CAR 10:2

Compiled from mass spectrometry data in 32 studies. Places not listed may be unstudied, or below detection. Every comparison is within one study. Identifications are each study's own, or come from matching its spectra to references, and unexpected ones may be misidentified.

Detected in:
- blood serum (Homo sapiens) — 4 studies
- feces (Homo sapiens) — 3 studies
- blood plasma (Homo sapiens) — 3 studies
- blood serum (Mus musculus) — 3 studies
- liver (Mus musculus) — 3 studies
- urine (Homo sapiens) — 2 studies
- blood serum (Rattus norvegicus) — 2 studies
- blood plasma (Rattus norvegicus) — 2 studies
- blood serum (Bos taurus) — 1 study
- induced pluripotent stem cells (Homo sapiens) — 1 study
- pluripotent stem cells (Homo sapiens) — 1 study
- definitive endoderm (Homo sapiens) — 1 study
- anterior foregut endoderm (Homo sapiens) — 1 study
- lung progenitor cells (Homo sapiens) — 1 study
- left ventricle (Homo sapiens) — 1 study
- cecal contents (Mus musculus) — 1 study
- hypothalamus (Mus musculus) — 1 study
- nucleus accumbens (Mus musculus) — 1 study
- blood plasma (Mus musculus) — 1 study
- liver tumor (Mus musculus) — 1 study
- extensor digitorum longus muscle (Mus musculus) — 1 study
- soleus muscle (Mus musculus) — 1 study
- blood serum (Oncorhynchus mykiss) — 1 study
- brown adipose tissue (Rattus norvegicus) — 1 study
- feces (microbial community with Homo sapiens) — 1 study

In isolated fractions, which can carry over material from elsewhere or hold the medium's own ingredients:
- endometrial mesenchymal stem cells, culture medium (Homo sapiens) — 1 study

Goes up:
- serum of male student race-walking athletes | immediately after race walk vs before race walk | 1.7× (n=19)
- cecal contents of 129S1/SvImJ mice | metronidazole vs placebo, both on high-fat diet | quantified only in 129J HFD metronidazole (n=4)
- cecal contents of 129S1/SvImJ mice | vancomycin vs placebo, both on high-fat diet | quantified only in 129J HFD vancomycin (n=4)
- cecal contents of C57BL/6J mice | metronidazole vs placebo, both on high-fat diet | 16× (n=4)
- cecal contents of C57BL/6J mice | vancomycin vs placebo, both on high-fat diet | 14× (n=4)
- feces of female C57BL/6J mice bearing subcutaneous tumors | grain-based chow vs low-fiber purified diet, both with anti-PD-1 | 5.2× (n=6)
- hypothalamus of adult male C57BL/6J mice | high-fat diet vs normal chow | 6.1× (n=6)
- nucleus accumbens of adult male C57BL/6J mice | high-fat diet vs normal chow | 14× (n=6)

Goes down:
- serum of female C57BL/6J mice bearing subcutaneous tumors | low-fiber purified diet vs chow, both with anti-PD-1 | 2× (n=8)
- feces of infants and young children | age 24 months vs birth | 25× (n=40)
- urine of adult human donors | diabetic kidney disease vs healthy control | 2.5× (n=15)